== Compounds identified in raw grapefruit (Citrus paradisi) fruit ==

Whole raw grapefruit was extracted with ethanol and analysed by reversed-phase liquid chromatography with tandem mass spectrometry in positive ion mode, as part of a survey of fruits, vegetables and foods. Compounds were named by matching fragmentation spectra to reference libraries, so the list captures only a few of the fruit's metabolites.

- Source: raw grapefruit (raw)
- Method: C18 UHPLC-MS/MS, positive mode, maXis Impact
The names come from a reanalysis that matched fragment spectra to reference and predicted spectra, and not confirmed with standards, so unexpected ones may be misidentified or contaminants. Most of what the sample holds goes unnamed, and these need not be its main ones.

- Arginine
- Citric acid
- Feruloylputrescine
- Tetrahydroharman-3-carboxylic acid
- Tryptophan

Citric acid, the dominant organic acid of citrus, was identified alongside the citrus amide feruloylputrescine. Tetrahydroharman-3-carboxylic acid is a tetrahydro-beta-carboline known to occur in fruit juices.